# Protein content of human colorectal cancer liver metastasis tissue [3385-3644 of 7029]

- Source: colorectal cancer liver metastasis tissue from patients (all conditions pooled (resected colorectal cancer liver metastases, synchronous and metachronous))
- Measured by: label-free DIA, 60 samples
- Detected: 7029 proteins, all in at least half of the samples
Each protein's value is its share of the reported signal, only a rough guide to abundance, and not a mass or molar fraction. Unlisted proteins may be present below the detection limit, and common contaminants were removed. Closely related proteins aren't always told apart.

rank	gene	protein	abundance (ppm)	seen_in
3385	ARSB	Arylsulfatase B	33	59/60
3386	FLAD1	FAD synthase	33	60/60
3387	LMOD1	Leiomodin-1	33	55/60
3388	HYI	Putative hydroxypyruvate isomerase	33	58/60
3389	UQCRH	Cytochrome b-c1 complex subunit 6, mitochondrial	33	35/60
3390	RRM2B	Ribonucleoside-diphosphate reductase subunit M2 B	33	60/60
3391	TOR4A	Torsin-4A	33	59/60
3392	IRF2BP1	Interferon regulatory factor 2-binding protein 1	33	55/60
3393	RAI14	Ankycorbin	33	58/60
3394	TMED1	Transmembrane emp24 domain-containing protein 1	33	60/60
3395	PPFIBP1/PPFIBP2	Liprin-beta-1	33	60/60
3396	ITPK1	Inositol-tetrakisphosphate 1-kinase	33	60/60
3397	SYVN1	E3 ubiquitin-protein ligase synoviolin	33	60/60
3398	DNAJC7	DnaJ homolog subfamily C member 7	33	60/60
3399	EMC7	Endoplasmic reticulum membrane protein complex subunit 7	33	60/60
3400	YY1/YY2	Transcriptional repressor protein YY1	33	60/60
3401	IKBIP	Inhibitor of nuclear factor kappa-B kinase-interacting protein	33	60/60
3402	BMS1	Ribosome biogenesis protein BMS1 homolog	33	59/60
3403	UBXN7	UBX domain-containing protein 7	33	59/60
3404	FBXO22	F-box only protein 22	33	60/60
3405	SPTLC2	Serine palmitoyltransferase 2	33	58/60
3406	EIF2B3	Translation initiation factor eIF2B subunit gamma	33	60/60
3407	ADHFE1	Hydroxyacid-oxoacid transhydrogenase, mitochondrial	33	38/60
3408	BAZ1A	Bromodomain adjacent to zinc finger domain protein 1A	33	59/60
3409	RTF1	RNA polymerase-associated protein RTF1 homolog	33	59/60
3410	ZCCHC8	Zinc finger CCHC domain-containing protein 8	33	52/60
3411	STXBP5L/STXBP5	Syntaxin-binding protein 5-like	33	58/60
3412	FXR2	RNA-binding protein FXR2	33	59/60
3413	CAMK2G	Calcium/calmodulin-dependent protein kinase type II subunit gamma	33	60/60
3414	CHI3L1	Chitinase-3-like protein 1	33	59/60
3415	SYNPO2	Synaptopodin-2	33	57/60
3416	NDUFS6	NADH dehydrogenase [ubiquinone] iron-sulfur protein 6, mitochondrial	33	51/60
3417	GPX8	Probable glutathione peroxidase 8	33	58/60
3418	BMP2K	BMP-2-inducible protein kinase	33	58/60
3419	NOL11	Nucleolar protein 11	33	58/60
3420	FAM177A1	Protein FAM177A1	33	58/60
3421	NPL	N-acetylneuraminate lyase	33	60/60
3422	SKIC3	Superkiller complex protein 3	33	60/60
3423	TGFB1	Transforming growth factor beta-1 proprotein	33	60/60
3424	SDF4	45 kDa calcium-binding protein	33	60/60
3425	TRIP12	E3 ubiquitin-protein ligase TRIP12	33	60/60
3426	CBX5	Chromobox protein homolog 5	33	60/60
3427	SNX18	Sorting nexin-18	33	60/60
3428	DCTN6	Dynactin subunit 6	33	60/60
3429	FTSJ3	pre-rRNA 2'-O-ribose RNA methyltransferase FTSJ3	33	59/60
3430	ABCF3	ATP-binding cassette sub-family F member 3	33	60/60
3431	EEFSEC	Selenocysteine-specific elongation factor	33	60/60
3432	PDP1	[Pyruvate dehydrogenase [acetyl-transferring]]-phosphatase 1, mitochondrial	33	60/60
3433	LCLAT1	Lysocardiolipin acyltransferase 1	33	60/60
3434	DIDO1	Death-inducer obliterator 1	33	59/60
3435	STAT2	Signal transducer and activator of transcription 2	33	60/60
3436	AARSD1	Alanyl-tRNA editing protein Aarsd1	33	60/60
3437	GSK3A/GSK3B	Glycogen synthase kinase-3 alpha	33	60/60
3438	FOXK1	Forkhead box protein K1	33	60/60
3439	LZTFL1	Leucine zipper transcription factor-like protein 1	33	59/60
3440	NKRF	NF-kappa-B-repressing factor	33	53/60
3441	PFDN6	Prefoldin subunit 6	33	55/60
3442	WASHC2A/WASHC2C	WASH complex subunit 2A	33	60/60
3443	ATAD3B/ATAD3C	ATPase family AAA domain-containing protein 3B	33	60/60
3444	NFU1	NFU1 iron-sulfur cluster scaffold homolog, mitochondrial	33	58/60
3445	NUP50	Nuclear pore complex protein Nup50	33	58/60
3446	NBAS	NBAS subunit of NRZ tethering complex	33	60/60
3447	FDFT1	Squalene synthase	33	57/60
3448	ACAD11	Acyl-CoA dehydrogenase family member 11	33	52/60
3449	MRPS9	Small ribosomal subunit protein uS9m	33	60/60
3450	LILRA1	Leukocyte immunoglobulin-like receptor subfamily A member 1	33	54/60
3451	DDR1	Epithelial discoidin domain-containing receptor 1	33	51/60
3452	MYO9B	Unconventional myosin-IXb	32	60/60
3453	TRMT11	tRNA (guanine(10)-N(2))-methyltransferase TRMT11	32	43/60
3454	HEPH	Hephaestin	32	57/60
3455	MRPL14	Large ribosomal subunit protein uL14m	32	54/60
3456	NT5DC2	5'-nucleotidase domain-containing protein 2	32	56/60
3457	UTP18	U3 small nucleolar RNA-associated protein 18 homolog	32	57/60
3458	FLT1	Vascular endothelial growth factor receptor 1	32	53/60
3459	CD58	Lymphocyte function-associated antigen 3	32	59/60
3460	SNAP29	Synaptosomal-associated protein 29	32	59/60
3461	ILKAP	Integrin-linked kinase-associated serine/threonine phosphatase 2C	32	60/60
3462	ENTPD5	Nucleoside diphosphate phosphatase ENTPD5	32	60/60
3463	NBN	Nibrin	32	60/60
3464	ZPR1	Zinc finger protein ZPR1	32	60/60
3465	PUM1	Pumilio homolog 1	32	60/60
3466	SORT1	Sortilin	32	58/60
3467	CD2BP2	CD2 antigen cytoplasmic tail-binding protein 2	32	60/60
3468	ANO6	Anoctamin-6	32	60/60
3469	PNPLA6/PNPLA7	Patatin-like phospholipase domain-containing protein 6	32	60/60
3470	PDXP	Chronophin	32	60/60
3471	MRPL27	Large ribosomal subunit protein bL27m	32	57/60
3472	QPCT	Glutaminyl-peptide cyclotransferase	32	55/60
3473	CNOT10	CCR4-NOT transcription complex subunit 10	32	60/60
3474	EFHD1	EF-hand domain-containing protein D1	32	55/60
3475	GIT1	ARF GTPase-activating protein GIT1	32	60/60
3476	BET1	BET1 homolog	32	60/60
3477	PIK3CD	Phosphatidylinositol 4,5-bisphosphate 3-kinase catalytic subunit delta isoform	32	60/60
3478	ACAD10	Acyl-CoA dehydrogenase family member 10	32	57/60
3479	CLIP1	CAP-Gly domain-containing linker protein 1	32	57/60
3480	COX15	Heme A synthase COX15	32	57/60
3481	PRPF38A	Pre-mRNA-splicing factor 38A	32	60/60
3482	NUDCD3	NudC domain-containing protein 3	32	60/60
3483	VPS45	Vacuolar protein sorting-associated protein 45	32	60/60
3484	DMD	Dystrophin	32	53/60
3485	ESRP1	Epithelial splicing regulatory protein 1	32	53/60
3486	CYP20A1	Cytochrome P450 20A1	32	60/60
3487	CYTH1/CYTH2	Cytohesin-1	32	60/60
3488	SAFB2	Scaffold attachment factor B2	32	56/60
3489	EARS2	Nondiscriminating glutamyl-tRNA synthetase EARS2, mitochondrial	32	59/60
3490	DCK	Deoxycytidine kinase	32	59/60
3491	EML3	Echinoderm microtubule-associated protein-like 3	32	60/60
3492	PQBP1	Polyglutamine-binding protein 1	32	56/60
3493	CYP4A11	Cytochrome P450 4A11	32	35/60
3494	CCNK	Cyclin-K	32	60/60
3495	SDCBP2	Syntenin-2	32	53/60
3496	AGPAT3	1-acyl-sn-glycerol-3-phosphate acyltransferase gamma	32	60/60
3497	CRYBG1	Beta/gamma crystallin domain-containing protein 1	32	59/60
3498	FKBP15	FK506-binding protein 15	32	60/60
3499	TOP2A	DNA topoisomerase 2-alpha	32	52/60
3500	YIPF3	Protein YIPF3	32	60/60
3501	PAPOLA	Poly(A) polymerase alpha	32	59/60
3502	KHDRBS3	KH domain-containing, RNA-binding, signal transduction-associated protein 3	32	59/60
3503	PARP12	Protein mono-ADP-ribosyltransferase PARP12	32	60/60
3504	UPB1	Beta-ureidopropionase	32	43/60
3505	SCAF4/SCAF8	SR-related and CTD-associated factor 4	31	60/60
3506	PRR15	Proline-rich protein 15	31	36/60
3507	MRI1	Methylthioribose-1-phosphate isomerase	31	60/60
3508	DCUN1D1/DCUN1D2	DCN1-like protein 1	31	60/60
3509	MST1	Hepatocyte growth factor-like protein	31	58/60
3510	HSD11B1	11-beta-hydroxysteroid dehydrogenase 1	31	41/60
3511	PPP1R18	Phostensin	31	57/60
3512	PTPRF	Receptor-type tyrosine-protein phosphatase F	31	57/60
3513	BRD10	Uncharacterized bromodomain-containing protein 10	31	58/60
3514	GPC6	Glypican-6	31	57/60
3515	DHRSX	Polyprenol dehydrogenase	31	58/60
3516	VAMP7	Vesicle-associated membrane protein 7	31	60/60
3517	PPWD1	Peptidylprolyl isomerase domain and WD repeat-containing protein 1	31	60/60
3518	HACL1	2-hydroxyacyl-CoA lyase 1	31	58/60
3519	PPP6R2	Serine/threonine-protein phosphatase 6 regulatory subunit 2	31	60/60
3520	TDP2	Tyrosyl-DNA phosphodiesterase 2	31	57/60
3521	GOLM2	Protein GOLM2	31	60/60
3522	SETD3	Actin-histidine N-methyltransferase	31	60/60
3523	SYAP1	Synapse-associated protein 1	31	57/60
3524	GLDC	Glycine dehydrogenase (decarboxylating), mitochondrial	31	38/60
3525	PRP4K	Serine/threonine-protein kinase PRP4 homolog	31	60/60
3526	DHTKD1	2-oxoadipate dehydrogenase complex component E1	31	59/60
3527	LRCH1	Leucine-rich repeat and calponin homology domain-containing protein 1	31	56/60
3528	HINT3	Adenosine 5'-monophosphoramidase HINT3	31	60/60
3529	TMEM87A	Transmembrane protein 87A	31	59/60
3530	SLC27A4	Long-chain fatty acid transport protein 4	31	60/60
3531	TTC36	Tetratricopeptide repeat protein 36	31	53/60
3532	MTHFD2	Bifunctional methylenetetrahydrofolate dehydrogenase/cyclohydrolase, mitochondrial	31	50/60
3533	NRBP1	Nuclear receptor-binding protein	31	60/60
3534	CPD	Carboxypeptidase D	31	56/60
3535	FMNL2	Formin-like protein 2	31	57/60
3536	MAN1B1	Endoplasmic reticulum mannosyl-oligosaccharide 1,2-alpha-mannosidase	31	59/60
3537	DHRS3	Short-chain dehydrogenase/reductase 3	31	59/60
3538	CHMP6	Charged multivesicular body protein 6	31	60/60
3539	DHFR	Dihydrofolate reductase	31	56/60
3540	GAMT	Guanidinoacetate N-methyltransferase	31	38/60
3541	CEMIP2	Cell surface hyaluronidase CEMIP2	31	60/60
3542	RALGAPB	Ral GTPase-activating protein subunit beta	31	60/60
3543	ARSA	Arylsulfatase A	31	57/60
3544	NHERF2	Na(+)/H(+) exchange regulatory cofactor NHE-RF2	31	57/60
3545	IFIT3	Interferon-induced protein with tetratricopeptide repeats 3	31	58/60
3546	RARRES2	Retinoic acid receptor responder protein 2	31	59/60
3547	ELMO1	Engulfment and cell motility protein 1	31	60/60
3548	BCS1L	Mitochondrial chaperone BCS1	31	60/60
3549	WRNIP1	ATPase WRNIP1	31	60/60
3550	ELP3	Elongator complex protein 3	31	60/60
3551	MTOR	Serine/threonine-protein kinase mTOR	31	60/60
3552	PTK2	Focal adhesion kinase 1	31	60/60
3553	ITSN1	Intersectin-1	31	57/60
3554	MAPKAPK2	MAP kinase-activated protein kinase 2	31	60/60
3555	RFC4	Replication factor C subunit 4	31	58/60
3556	MEST	Mesoderm-specific transcript homolog protein	31	57/60
3557	ARHGEF16	Rho guanine nucleotide exchange factor 16	31	55/60
3558	HSD17B7	3-keto-steroid reductase/17-beta-hydroxysteroid dehydrogenase 7	31	59/60
3559	PKN1	Serine/threonine-protein kinase N1	31	60/60
3560	NUP188	Nucleoporin NUP188	31	59/60
3561	LAS1L	Ribosomal biogenesis protein LAS1L	31	60/60
3562	BAAT	Bile acid-CoA:amino acid N-acyltransferase	31	36/60
3563	RPL39/RPL39P5	Large ribosomal subunit protein eL39	31	56/60
3564	PPP1R3B	Protein phosphatase 1 regulatory subunit 3B	31	43/60
3565	MET	Hepatocyte growth factor receptor	31	57/60
3566	PDS5A	Sister chromatid cohesion protein PDS5 homolog A	31	60/60
3567	MRPL28	Large ribosomal subunit protein bL28m	31	58/60
3568	PCK1	Phosphoenolpyruvate carboxykinase, cytosolic [GTP]	31	56/60
3569	SLC30A1	Proton-coupled zinc antiporter SLC30A1	31	59/60
3570	LCMT1	Leucine carboxyl methyltransferase 1	31	58/60
3571	PARP9	Protein mono-ADP-ribosyltransferase PARP9	30	60/60
3572	CCDC93	Coiled-coil domain-containing protein 93	30	60/60
3573	NPEPL1	Probable aminopeptidase NPEPL1	30	60/60
3574	BCAS2	Pre-mRNA-splicing factor SPF27	30	60/60
3575	SCD	Stearoyl-CoA desaturase	30	57/60
3576	CD99	CD99 antigen	30	53/60
3577	WDR70	WD repeat-containing protein 70	30	59/60
3578	DTX3L	E3 ubiquitin-protein ligase DTX3L	30	60/60
3579	ZNF638	Zinc finger protein 638	30	60/60
3580	DDX50	ATP-dependent RNA helicase DDX50	30	60/60
3581	SUPT6H	Transcription elongation factor SPT6	30	60/60
3582	PNO1	RNA-binding protein PNO1	30	57/60
3583	RBM27	RNA-binding protein 27	30	54/60
3584	BCL2L13	Bcl-2-like protein 13	30	59/60
3585	NELFB	Negative elongation factor B	30	60/60
3586	WAS	Actin nucleation-promoting factor WAS	30	60/60
3587	SCYL2	SCY1-like protein 2	30	59/60
3588	PIK3R1	Phosphatidylinositol 3-kinase regulatory subunit alpha	30	60/60
3589	FNDC3A	Fibronectin type-III domain-containing protein 3A	30	60/60
3590	EXOC7	Exocyst complex component 7	30	60/60
3591	LFNG	Beta-1,3-N-acetylglucosaminyltransferase lunatic fringe	30	51/60
3592	RTN4IP1	NAD(P)H oxidoreductase RTN4IP1, mitochondrial	30	57/60
3593	VPS28	Vacuolar protein sorting-associated protein 28 homolog	30	57/60
3594	MRPS15	Small ribosomal subunit protein uS15m	30	60/60
3595	RCOR1	REST corepressor 1	30	60/60
3596	PBXIP1	Pre-B-cell leukemia transcription factor-interacting protein 1	30	60/60
3597	GADD45GIP1	Large ribosomal subunit protein mL64	30	54/60
3598	GTF3C4	General transcription factor 3C polypeptide 4	30	56/60
3599	IFIT5	Interferon-induced protein with tetratricopeptide repeats 5	30	60/60
3600	MSH3	DNA mismatch repair protein Msh3	30	52/60
3601	ACTR10	Actin-related protein 10	30	60/60
3602	ENO3	Beta-enolase	30	49/60
3603	RAB4B	Ras-related protein Rab-4B	30	60/60
3604	SERPINA10	Protein Z-dependent protease inhibitor	30	56/60
3605	CRBN	Protein cereblon	30	60/60
3606	APBB1IP	Amyloid beta A4 precursor protein-binding family B member 1-interacting protein	30	60/60
3607	WARS2	Tryptophan--tRNA ligase, mitochondrial	30	60/60
3608	ADPGK	ADP-dependent glucokinase	30	60/60
3609	SNW1	SNW domain-containing protein 1	30	59/60
3610	TBC1D24	TBC1 domain family member 24	30	60/60
3611	RMND1	Required for meiotic nuclear division protein 1 homolog	30	57/60
3612	GRIPAP1	GRIP1-associated protein 1	30	60/60
3613	MASP1	Mannan-binding lectin serine protease 1	30	49/60
3614	TUBGCP3	Gamma-tubulin complex component 3	30	60/60
3615	LAMA2	Laminin subunit alpha-2	30	57/60
3616	MSRA	Mitochondrial peptide methionine sulfoxide reductase	30	60/60
3617	IRF2BP2	Interferon regulatory factor 2-binding protein 2	30	59/60
3618	IGHD	Immunoglobulin delta heavy chain	30	46/60
3619	PPP2R5D	Serine/threonine-protein phosphatase 2A 56 kDa regulatory subunit delta isoform	30	60/60
3620	PI4KA	Phosphatidylinositol 4-kinase alpha	30	60/60
3621	LAMTOR5	Ragulator complex protein LAMTOR5	30	49/60
3622	AUP1	Lipid droplet-regulating VLDL assembly factor AUP1	30	60/60
3623	MARK2	Serine/threonine-protein kinase MARK2	30	58/60
3624	ABCC3	ATP-binding cassette sub-family C member 3	30	58/60
3625	MECR	Enoyl-[acyl-carrier-protein] reductase, mitochondrial	30	60/60
3626	SULT2B1	Sulfotransferase 2B1	30	55/60
3627	ELP1	Elongator complex protein 1	30	60/60
3628	DCTN5	Dynactin subunit 5	30	60/60
3629	MTPAP	Poly(A) RNA polymerase, mitochondrial	30	59/60
3630	NMD3	60S ribosomal export protein NMD3	30	60/60
3631	DOCK1	Dedicator of cytokinesis protein 1	30	59/60
3632	MFF	Mitochondrial fission factor	30	60/60
3633	BCCIP	BRCA2 and CDKN1A-interacting protein	30	60/60
3634	SERPINB10	Serpin B10	30	53/60
3635	MRPL16	Large ribosomal subunit protein uL16m	30	58/60
3636	METTL26	Methyltransferase-like 26	30	60/60
3637	PTBP2	Polypyrimidine tract-binding protein 2	30	59/60
3638	GATD1	Glutamine amidotransferase-like class 1 domain-containing protein 1	30	60/60
3639	SULT1B1	Sulfotransferase 1B1	30	51/60
3640	OVCA2	Esterase OVCA2	30	53/60
3641	DGLUCY	D-glutamate cyclase, mitochondrial	30	53/60
3642	STEAP4	Metalloreductase STEAP4	29	54/60
3643	WDR36	WD repeat-containing protein 36	29	60/60
3644	DHODH	Dihydroorotate dehydrogenase (quinone), mitochondrial	29	58/60